== At1g30880 Uncharacterized protein, Arabidopsis thaliana ==

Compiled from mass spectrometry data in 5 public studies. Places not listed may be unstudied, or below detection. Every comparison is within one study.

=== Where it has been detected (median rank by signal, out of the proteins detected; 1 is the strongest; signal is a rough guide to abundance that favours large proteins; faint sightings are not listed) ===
- whole plant | rank 2400 of 10000 (1 study)
- seedling | rank 4100 of 6100 (1 study)

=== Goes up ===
- ciaf1-1 mutant vs wild type Col-0 — leaves of mature rosette of Arabidopsis thaliana — 1.3× (n=2)
- 48 h phosphate resupply vs continued phosphate starvation — shoots of Arabidopsis thaliana seedlings — 10× (n=4)

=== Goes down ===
- carbon starvation vs control with carbon, in atg7 knockout — Arabidopsis thaliana plants — quantified only in atg7 control (n=4)